## PA14_42820 (Putative hydrolase, isochorismatase family), Pseudomonas aeruginosa [A0A0H2Z9P0]

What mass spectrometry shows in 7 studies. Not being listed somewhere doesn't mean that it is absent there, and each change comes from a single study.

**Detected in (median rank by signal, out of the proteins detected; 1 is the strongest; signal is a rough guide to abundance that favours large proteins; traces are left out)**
  pellicle biofilm	no. 470 of 1800 (1 study)
  cultured cells	no. 620 of 2600 (7 studies, 380 to 980)

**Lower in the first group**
  nutrient-replete growth vs 48 h nitrogen starvation [Pseudomonas aeruginosa UCBPP-PA14 cells in MOPS minimal medium]: 2.1× (n=4)